Mycolicibacterium smegmatis MSMEG_4272 HesB/YadR/YfhF family protein

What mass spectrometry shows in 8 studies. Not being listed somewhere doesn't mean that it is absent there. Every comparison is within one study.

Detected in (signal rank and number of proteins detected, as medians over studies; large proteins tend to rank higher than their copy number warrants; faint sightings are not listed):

- cultured cells	rank 310 of 2800 (7 studies, 62 to 1000)

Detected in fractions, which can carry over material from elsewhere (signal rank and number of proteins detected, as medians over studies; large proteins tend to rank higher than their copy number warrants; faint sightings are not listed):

- cultured cells, soluble fraction	rank 400 of 1600 (1 study)
- cultured cells, ribosomes	rank 650 of 3100 (1 study)